## Psr protein (psr), Streptococcus pneumoniae [A0A0H2ZMX3]

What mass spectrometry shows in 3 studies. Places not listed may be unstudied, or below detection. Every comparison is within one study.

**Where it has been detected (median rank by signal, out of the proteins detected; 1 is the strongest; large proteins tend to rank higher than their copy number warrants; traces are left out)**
• cultured cells	#870 of 1300 (1 study)

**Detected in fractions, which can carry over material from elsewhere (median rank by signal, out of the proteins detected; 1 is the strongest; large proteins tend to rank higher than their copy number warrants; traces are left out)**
• cultured cells, extracellular vesicles	#110 of 660 (1 study)

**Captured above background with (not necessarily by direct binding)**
• anti-FLAG pull-downs from formaldehyde-crosslinked Streptococcus pneumoniae D39 cells grown in BHI medium | GpsB-FLAG pull-down vs untagged wild-type mock pull-down | 80x (n=3)